Bordetella pertussis Tohama I cells: rplN 5′-UTR point mutant JN1 versus wild type

JN1 carries a single G-to-T change 18 bases upstream of the rplN start codon, introduced into the Tohama I chromosome without a marker. The change raises transcription of the ribosomal protein operon and of the downstream rpoA gene, which encodes the alpha subunit of RNA polymerase. Both strains were grown in Stainer-Scholte medium, and whole-cell proteomes were compared. Virulence gene expression in B. pertussis depends on the BvgA/BvgS two-component system.

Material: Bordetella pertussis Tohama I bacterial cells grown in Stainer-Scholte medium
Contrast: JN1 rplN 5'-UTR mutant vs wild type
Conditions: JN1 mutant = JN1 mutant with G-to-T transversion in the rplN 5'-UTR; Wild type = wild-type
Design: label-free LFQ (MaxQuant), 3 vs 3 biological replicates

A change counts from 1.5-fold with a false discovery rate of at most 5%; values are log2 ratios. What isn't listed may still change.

Of 1315 proteins compared, 78 were higher and 167 lower in “JN1 mutant” than in “Wild type”.

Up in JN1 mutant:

| gene name | name | log2 ratio | replicates agreeing |
| --- | --- | --- | --- |
| BP3399 | Zinc finger CHCC-type domain-containing protein | +2.2 | 2/2 |
| BP3501 | Putative exported protein OS | +2.0 | 2/2 |
| BP0529 | Autotransporter OS | +2.0 | 3/3 |
| BP1315 | Universal stress family protein OS | +1.8 | 3/3 |
| BP2915 | Putative exported protein OS | +1.7 | 2/2 |
| BP2873 | Putative exported protein OS | +1.5 | 2/2 |
| BP2271 | Putative regulatory lipoprotein OS | +1.4 | 2/2 |
| BP0486 | Putative exported protein OS | +1.4 | 2/2 |
| BP0664 | Putative exported protein OS | +1.4 | 3/3 |
| bipA | Putative outer membrane ligand binding protein OS | +1.3 | 3/3 |
| BP2489 | DUF1841 family protein | +1.2 | 2/2 |
| BP2767 | UPF0434 protein BP2767 | +1.2 | 2/2 |
| BP2671 | Putative exported protein OS | +1.2 | 3/3 |
| BP3237 | Putative binding-protein-dependent transport protein (Periplasmic) OS | +1.2 | 3/3 |
| BP3750 | Putative esterase OS | +1.2 | 2/2 |
| BP3511 | Uncharacterized protein | +1.2 | 3/3 |
| BP2352 | Putative periplasmic substrate-binding transport protein OS | +1.2 | 2/2 |
| BP1532 | Putative amino acid-binding periplasmic protein OS | +1.2 | 3/3 |
| BP3061 | 5-formyltetrahydrofolate cyclo-ligase OS | +1.1 | 2/2 |
| BP3440 | Putative exported protein OS | +1.1 | 3/3 |
| BP1948 | Branched-chain amino acid-binding protein OS | +1.1 | 3/3 |
| livJ | Leu/ile/val-binding protein OS | +1.0 | 3/3 |
| BP0913 | Putative exported protein OS | +1.0 | 2/2 |
| BP0334 | Putative exported protein OS | +1.0 | 3/3 |
| BP1358 | Putative exported protein OS | +1.0 | 3/3 |
| BP3524 | Putative acetyltransferase OS | +1.0 | 3/3 |
| BP2418 | Putative ABC transport protein, substrate-binding component OS | +1.0 | 2/2 |
| BP1864 | Putative exported protein OS | +1.0 | 3/3 |
| lptA | Lipopolysaccharide export system protein LptA OS | +1.0 | 3/3 |
| BP1852 | Putative glutamine-binding periplasmic protein OS | +1.0 | 3/3 |
| apaG | Protein ApaG | +1.0 | 2/2 |
| def2 | Peptide deformylase 2 | +0.9 | 3/3 |
| BP0452 | Putative exported protein OS | +0.9 | 2/2 |
| BP0153 | Probable dioxygenase OS | +0.9 | 3/3 |
| BP2068 | Putative exported protein OS | +0.9 | 3/3 |
| BP3481 | Putative exported protein OS | +0.9 | 2/2 |
| BP2991 | Acyl carrier protein OS | +0.9 | 2/2 |
| ubiK | Ubiquinone biosynthesis accessory factor UbiK | +0.9 | 2/2 |
| BP2024 | ABM domain-containing protein | +0.8 | 3/3 |
| BP0900 | Probable oxidoreductase OS | +0.8 | 3/3 |
| BP1727 | Putative exported protein OS | +0.8 | 2/2 |
| BP1298 | Lipoate--protein ligase | +0.8 | 2/2 |
| ureE | Urease accessory protein UreE | +0.8 | 2/2 |
| BP0570 | Putative exported protein OS | +0.8 | 2/2 |
| lpxC | UDP-3-O-acyl-N-acetylglucosamine deacetylase | +0.8 | 2/2 |
| BP3865 | Putative response regulator protein OS | +0.8 | 3/3 |
| BP2972 | VOC domain-containing protein | +0.8 | 2/2 |
| BP3498 | Decarboxylase | +0.8 | 2/2 |
| BP2163 | Alpha/beta hydrolase | +0.8 | 2/2 |
| BP2425 | Putative exported protein OS | +0.8 | 2/2 |
| BP2071 | Putative molybdenum-binding protein OS | +0.8 | 3/3 |
| msrP | Sulfoxide reductase catalytic subunit YedY OS | +0.8 | 3/3 |
| BP2865 | Thioesterase domain-containing protein | +0.8 | 3/3 |
| BP2692 | ABC-transport protein, solute-binding component OS | +0.8 | 3/3 |
| BP1256 | Putative carboxymethylenebutenolidase OS | +0.8 | 3/3 |
| ftsE | Cell division ATP-binding protein OS | +0.8 | 2/2 |
| BP0320 | Putative pre-16S rRNA nuclease | +0.7 | 2/2 |
| ptpA | Low molecular weight protein-tyrosine-phosphatase OS | +0.7 | 2/2 |
| BP2802 | Putative exported protein OS | +0.7 | 2/2 |
| BP0612 | Putative exported protein OS | +0.7 | 2/2 |
| BP0461 | Putative exported protein OS | +0.7 | 3/3 |
| rsmI | Ribosomal RNA small subunit methyltransferase I OS | +0.7 | 2/2 |
| BP0342 | Uncharacterized protein | +0.7 | 2/2 |
| BP3867 | Putative exported protein OS | +0.7 | 3/3 |
| BP2219 | Putative cell surface protein OS | +0.7 | 3/3 |
| BP3543 | Putative D-isomer specific 2-hydroxyacid dehydrogenase OS | +0.7 | 3/3 |
| BP0547 | Putative lysine decarboxylase OS | +0.7 | 2/2 |
| BP2757 | Putative cold-shock protein OS | +0.7 | 2/2 |
| BP1707 | Putative ABC-transport protein, ATP-binding component OS | +0.6 | 2/2 |
| BP0363 | Probable extracellular solute-binding protein OS | +0.6 | 3/3 |
| BP1874 | Putative amidase OS | +0.6 | 3/3 |
| trmD | tRNA (guanine-N(1)-)-methyltransferase | +0.6 | 2/2 |
| moaD | Molybdopterin converting factor OS | +0.6 | 3/3 |
| BP3540 | DUF3579 domain-containing protein | +0.6 | 2/2 |
| BP3732 | Putative exported protein OS | +0.6 | 3/3 |
| BP3556 | Bacteriophage-related DNA polymerase OS | +0.6 | 3/3 |
| BP3659 | Putative glutathione S-transferase OS | +0.6 | 2/2 |
| BP1531 | Putative arginase OS | +0.6 | 2/2 |

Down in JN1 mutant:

| gene | name | log2 ratio | replicates agreeing |
| --- | --- | --- | --- |
| cya | Bifunctional hemolysin/adenylate cyclase | -8.5 | 3/3 |
| bfrD | Probable TonB-dependent receptor BfrD | -6.1 | 2/2 |
| BP2924 | Putative exported protein OS | -4.9 | 2/2 |
| bscE | Uncharacterized protein | -4.7 | 2/2 |
| tcfA | Tracheal colonization factor OS | -4.0 | 2/2 |
| BP2233 | Uncharacterized protein | -3.9 | 3/3 |
| bopD | Putative outer protein D OS | -3.7 | 2/2 |
| BP0500 | DUF3120 domain-containing protein | -3.7 | 3/3 |
| brpL | Putative RNA polymerase sigma factor OS | -3.6 | 2/2 |
| BP0499 | Tir chaperone protein (CesT) | -3.5 | 2/2 |
| vag8 | Autotransporter OS | -3.3 | 3/3 |
| BP1251 | Putative toxin OS | -3.0 | 2/2 |
| bcr4 | Tetratricopeptide repeat protein | -2.8 | 3/3 |
| BP1204 | TIM-barrel domain-containing protein | -2.3 | 3/3 |
| lldD | L-lactate dehydrogenase OS | -2.2 | 3/3 |
| tex | Protein tex | -2.2 | 3/3 |
| BP1252 | Putative exported protein OS | -2.2 | 2/2 |
| BP2147 | Putative exported protein OS | -2.1 | 2/2 |
| nnrD | ADP-dependent (S)-NAD(P)H-hydrate dehydratase | -1.9 | 3/3 |
| BP2226 | Anti-sigma factor antagonist OS | -1.9 | 2/2 |
| sphB1 | Autotransporter subtilisin-like protease OS | -1.9 | 3/3 |
| BP1203 | UPF0261 protein BP1203 | -1.8 | 2/2 |
| rpsS | Small ribosomal subunit protein uS19 | -1.8 | 2/2 |
| BP2397 | Putative ABC transporter ATP-binding subunit OS | -1.8 | 2/2 |
| topB | DNA topoisomerase OS | -1.8 | 3/3 |
| rplT | Large ribosomal subunit protein bL20 | -1.7 | 2/2 |
| ptlF | Type IV secretion system protein PtlF | -1.6 | 3/3 |
| rpsT | Small ribosomal subunit protein bS20 | -1.6 | 2/2 |
| BP1205 | Polyketide cyclase / dehydrase and lipid transport | -1.6 | 2/2 |
| rplB | Large ribosomal subunit protein uL2 | -1.6 | 2/2 |
| BP2317 | Putative ribonuclease OS | -1.6 | 2/2 |
| BP1986 | Putative ABC transporter, ATP-binding protein OS | -1.5 | 2/2 |
| ldh | Putative L-lactate dehydrogenase OS | -1.5 | 3/3 |
| rpsG | Small ribosomal subunit protein uS7 | -1.5 | 3/3 |
| der | GTPase Der | -1.5 | 2/2 |
| oplaH | 5-oxoprolinase OS | -1.5 | 3/3 |
| dapB | 4-hydroxy-tetrahydrodipicolinate reductase | -1.5 | 2/2 |
| fim2 | Serotype 2 fimbrial subunit | -1.5 | 2/2 |
| BP1189 | Lipoprotein OS | -1.4 | 2/2 |
| BP1470 | Putative iron-sulfur binding protein OS | -1.4 | 2/2 |
| rplM | Large ribosomal subunit protein uL13 | -1.4 | 2/2 |
| nuoD | NADH-quinone oxidoreductase subunit D | -1.4 | 3/3 |
| hisB | Imidazoleglycerol-phosphate dehydratase | -1.4 | 2/2 |
| dnaG | DNA primase OS | -1.4 | 2/2 |
| rpoC | DNA-directed RNA polymerase subunit beta' | -1.4 | 3/3 |
| bvgS | Virulence sensor protein BvgS | -1.4 | 2/2 |
| rpsK | Small ribosomal subunit protein uS11 | -1.4 | 2/2 |
| rpsU | Small ribosomal subunit protein bS21 | -1.4 | 2/2 |
| rpsM | Small ribosomal subunit protein uS13 | -1.4 | 2/2 |
| bfr | Bacterioferritin OS | -1.3 | 2/2 |
| rpsE | Small ribosomal subunit protein uS5 | -1.3 | 2/2 |
| rplR | Large ribosomal subunit protein uL18 | -1.3 | 3/3 |
| BP2183 | Uncharacterized protein | -1.3 | 2/2 |
| bph3 | Putative DNA-binding protein (Histone) OS | -1.3 | 2/2 |
| polA | DNA polymerase I OS | -1.3 | 2/2 |
| brkA | BrkA autotransporter | -1.3 | 3/3 |
| BP3576 | ABC transporter ATP-binding protein OS | -1.3 | 2/2 |
| putA | Bifunctional protein PutA OS | -1.3 | 3/3 |
| infB | Translation initiation factor IF-2 | -1.3 | 3/3 |
| rpoD | RNA polymerase sigma factor RpoD OS | -1.2 | 2/2 |
| grp | Glutamate uptake regulatory protein OS | -1.2 | 2/2 |
| purL | Phosphoribosylformylglycinamidine synthase OS | -1.2 | 3/3 |
| odhA | 2-oxoglutarate dehydrogenase E1 component OS | -1.2 | 3/3 |
| uvrB | UvrABC system protein B | -1.2 | 2/2 |
| prlC | Oligopeptidase A OS | -1.2 | 3/3 |
| acnB | Aconitate hydratase B OS | -1.2 | 3/3 |
| rpmB | Large ribosomal subunit protein bL28 | -1.2 | 2/2 |
| glyS | Glycine--tRNA ligase beta subunit OS | -1.2 | 3/3 |
| BP0258 | HTH-type transcriptional regulator | -1.2 | 2/2 |
| lpxB | Lipid-A-disaccharide synthase | -1.1 | 2/2 |
| smoM | Putative periplasmic solute-binding protein OS | -1.1 | 3/3 |
| corC | Magnesium and cobalt efflux protein OS | -1.1 | 2/2 |
| leuS | Leucine--tRNA ligase | -1.1 | 2/2 |
| ppsA | Phosphoenolpyruvate synthase OS | -1.1 | 3/3 |
| gltA | Citrate synthase OS | -1.1 | 3/3 |
| rpsR | Small ribosomal subunit protein bS18 | -1.1 | 2/2 |
| rpoB | DNA-directed RNA polymerase subunit beta | -1.1 | 3/3 |
| BP3116 | Putative modification methylase OS | -1.1 | 2/2 |
| rpmA | Large ribosomal subunit protein bL27 | -1.1 | 2/2 |
| BP3276 | PDZ domain-containing protein | -1.1 | 2/2 |
| BP0515 | Uncharacterized protein | -1.1 | 2/2 |
| clpB | Chaperone protein ClpB | -1.1 | 3/3 |
| argS | Arginine--tRNA ligase | -1.1 | 3/3 |
| fhaC | Filamentous hemagglutinin transporter protein FhaC | -1.1 | 2/2 |
| hupB | DNA-binding protein Hu-beta OS | -1.1 | 2/2 |
| uvrA | UvrABC system protein A OS | -1.1 | 2/2 |
| thrS | Threonine--tRNA ligase | -1.1 | 3/3 |
| rlmD | 23S rRNA (uracil(1939)-C(5))-methyltransferase RlmD | -1.1 | 2/2 |
| BP2936 | Putative exported protein OS | -1.0 | 3/3 |
| parC | DNA topoisomerase 4 subunit A OS | -1.0 | 2/2 |
| BP3808 | Uncharacterized protein | -1.0 | 2/2 |
| rpsQ | Small ribosomal subunit protein uS17 | -1.0 | 2/2 |
| rpsI | Small ribosomal subunit protein uS9 | -1.0 | 2/2 |
| rpsC | Small ribosomal subunit protein uS3 | -1.0 | 2/2 |
| acnA | Aconitate hydratase OS | -1.0 | 3/3 |
| gdhA | Glutamate dehydrogenase OS | -1.0 | 3/3 |
| hisC1 | Histidinol-phosphate aminotransferase 1 | -1.0 | 3/3 |
| carB | Carbamoyl-phosphate synthase (glutamine-hydrolyzing) OS | -1.0 | 3/3 |
| rnr | Ribonuclease R OS | -1.0 | 2/2 |
| lepA | Elongation factor 4 | -1.0 | 2/2 |
| pheT | Phenylalanine--tRNA ligase beta subunit | -1.0 | 3/3 |
| hisS | Histidine--tRNA ligase | -1.0 | 3/3 |
| clpA | ATP-dependent clp protease ATP-binding OS | -1.0 | 3/3 |
| BP3002 | RNB domain-containing protein | -1.0 | 2/2 |
| rplP | Large ribosomal subunit protein uL16 | -1.0 | 2/2 |
| BP0732 | Putative exported protein OS | -0.9 | 2/2 |
| htpG | Chaperone protein HtpG | -0.9 | 3/3 |
| rfaC | Probable heptosyltransferase OS | -0.9 | 2/2 |
| rne | Ribonuclease E OS | -0.9 | 2/2 |
| nrdA | Ribonucleoside-diphosphate reductase OS | -0.9 | 3/3 |
| BP2307 | Conserved ATP-binding protein OS | -0.9 | 2/2 |
| valS | Valine--tRNA ligase | -0.9 | 2/2 |
| miaB | tRNA-2-methylthio-N(6)-dimethylallyladenosine synthase | -0.9 | 2/2 |
| BP0777 | Probable Zinc-binding dehydrogenase OS | -0.9 | 2/2 |
| guaA | GMP synthase [glutamine-hydrolyzing] | -0.9 | 3/3 |
| BP0965 | Antioxidant protein OS | -0.9 | 3/3 |
| hemE | Uroporphyrinogen decarboxylase | -0.9 | 2/2 |
| BP0502 | Integrase OS | -0.9 | 2/2 |
| BP2894 | Putative LysR-family transcriptional regulator OS | -0.9 | 2/2 |
| mfd | Transcription-repair-coupling factor OS | -0.8 | 2/2 |
| hscA | Chaperone protein HscA homolog | -0.8 | 3/3 |
| uvrD | DNA helicase OS | -0.8 | 2/2 |
| glmS | Glutamine--fructose-6-phosphate aminotransferase [isomerizing] | -0.8 | 2/2 |
| BP2393 | Probable D-aminopeptidase OS | -0.8 | 3/3 |
| lysS | Lysine--tRNA ligase | -0.8 | 3/3 |
| BP0190 | Probable orn/arg/lys decarboxylase OS | -0.8 | 3/3 |
| dnaE | DNA-directed DNA polymerase OS | -0.8 | 2/2 |
| lon | Lon protease OS | -0.8 | 3/3 |
| thiC | Phosphomethylpyrimidine synthase | -0.8 | 3/3 |
| ileS | Isoleucine--tRNA ligase | -0.8 | 3/3 |
| pgi | Glucose-6-phosphate isomerase | -0.8 | 2/2 |
| BP1115 | Probable hydrolase OS | -0.8 | 2/2 |
| glnA | Glutamine synthetase OS | -0.8 | 3/3 |
| BP1057 | Putative membrane protein OS | -0.8 | 2/2 |
| glnS | Glutamine--tRNA ligase | -0.7 | 2/2 |
| scpA | Segregation and condensation protein A OS | -0.7 | 2/2 |
| BP2377 | Putative AMP-binding protein OS | -0.7 | 2/2 |
| BP0690 | Nucleotide-binding protein BP0690 | -0.7 | 3/3 |
| rpe | Ribulose-phosphate 3-epimerase OS | -0.7 | 2/2 |
| amn | AMP nucleosidase OS | -0.7 | 2/2 |
| alaS | Alanine--tRNA ligase | -0.7 | 3/3 |
| BP3084 | CobW C-terminal domain-containing protein | -0.7 | 3/3 |
| acsA | Acetyl-coenzyme A synthetase OS | -0.7 | 2/2 |
| aspS | Aspartate--tRNA(Asp/Asn) ligase | -0.7 | 3/3 |
| ilvG | Putative acetolactate synthase large subunit OS | -0.7 | 2/2 |
| glnG | Nitrogen regulation protein NR(I) OS | -0.7 | 2/2 |
| hslU | ATP-dependent protease ATPase subunit HslU | -0.7 | 3/3 |
| bvgR | Regulatory protein BvgR OS | -0.7 | 2/2 |
| zapD | Cell division protein ZapD | -0.7 | 2/2 |
| radA | DNA repair protein radA OS | -0.7 | 2/2 |
| ptsI | Phosphoenolpyruvate-protein phosphotransferase OS | -0.7 | 2/2 |
| mnmA | tRNA-specific 2-thiouridylase MnmA | -0.7 | 2/2 |
| BP3402 | Putative exported protein OS | -0.6 | 2/2 |
| metH | 5-methyltetrahydrofolate--homocysteine methyltransferase OS | -0.6 | 2/2 |
| BP3515 | Histidine-specific methyltransferase SAM-dependent domain-containing protein | -0.6 | 3/3 |
| typA | GTP-binding elongation factor OS | -0.6 | 3/3 |
| parE | DNA topoisomerase 4 subunit B OS | -0.6 | 2/2 |
| BP0598 | Putative glutamate--cysteine ligase 2 | -0.6 | 2/2 |
| aroA | 3-phosphoshikimate 1-carboxyvinyltransferase | -0.6 | 3/3 |
| BP2813 | Inositol monophosphatase-family protein OS | -0.6 | 3/3 |
| BP2298 | Aminobutyrate aminotransferase OS | -0.6 | 2/2 |
| BP2589 | Putative DNA-binding protein OS | -0.6 | 2/2 |

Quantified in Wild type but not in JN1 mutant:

| gene name | description | replicates detected |
| --- | --- | --- |
| bopB | Putative outer protein B OS | 3/3 |
| bcrH1 | Putative regulatory protein OS | 3/3 |
| bscU | Putative type III secretion protein OS | 3/3 |
| fhaL | Adhesin OS | 3/3 |
| bscQ | Putative type III secretion protein OS | 3/3 |

Many of the proteins reduced in the mutant belong to the Bvg-activated virulence program. These include adenylate cyclase toxin, tracheal colonization factor, the Vag8 autotransporter and a pertussis toxin secretion component, PtlF. Proteins of the type III secretion system and its sigma factor BrpL also fall or are not detected. The proteins raised in the mutant are mostly exported and periplasmic solute-binding proteins, along with the universal stress protein BP1315 and the zinc-finger protein BP3399.